# phaC, Poly(3-hydroxyalkanoate) polymerase 2 in Pseudomonas putida

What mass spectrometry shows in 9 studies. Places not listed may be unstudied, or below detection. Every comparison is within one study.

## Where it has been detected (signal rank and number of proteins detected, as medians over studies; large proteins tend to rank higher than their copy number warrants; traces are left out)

cultured cells: #1100 of 2000 (7 studies, 190 to 1300)

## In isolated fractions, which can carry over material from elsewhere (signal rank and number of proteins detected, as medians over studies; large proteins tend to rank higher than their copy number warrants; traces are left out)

cultured cells, membranes: #170 of 2400 (1 study)

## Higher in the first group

engineered Pseudomonas putida KT2440 strain 2162 cells; fleQ deletion vs parent strain: 2.2x (n=4)
Pseudomonas putida KT2440 wild-type strain cultures; acetate vs glucose as carbon source: 5.4x (n=3)
Pseudomonas putida KT2440 engineered strain 2595; 48 h vs 8 h in deepwell plates: 1.6x (n=3)

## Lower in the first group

engineered Pseudomonas putida KT2440 strain 2162 cells; gacA deletion vs parent strain: quantified only in parent 2162 (n=4)